== OPG134 – Intermediate transcription factor 3 small subunit, Vaccinia virus [P68719] ==

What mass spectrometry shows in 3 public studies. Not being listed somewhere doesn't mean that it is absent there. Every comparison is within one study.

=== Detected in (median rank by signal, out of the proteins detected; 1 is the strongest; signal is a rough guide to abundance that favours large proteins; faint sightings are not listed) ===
- THP-1 macrophages (Homo sapiens with Vaccinia virus)	rank 4200 of 7200 (1 study)
- HFFF-TERT fibroblasts (Homo sapiens with Vaccinia virus)	rank 4200 of 7200 (1 study)

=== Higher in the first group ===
- human HFFF-TERT fibroblasts; MG132 (from 2 h after infection) vs no MG132, in vaccinia virus infection at 12 h: 1.4× (n=3)
- human PANC-1 pancreatic carcinoma cells; vvDD-IL15 vaccinia virus infection vs mock: 5.9× (n=4)
- human PANC-1 pancreatic carcinoma cells; vvDD-IL2 vaccinia virus infection vs mock: 4× (n=4)
- PMA-differentiated human THP-1 macrophages; MVA infection (4 h) vs mock-infected (4 h): 2.7× (n=2)
- PMA-differentiated human THP-1 macrophages; MVA infection (12 h) vs mock-infected (12 h): 3.6× (n=2)
- PMA-differentiated human THP-1 macrophages; MVA infection with cytosine arabinoside (12 h) vs mock-infected (12 h): 3.6× (n=2)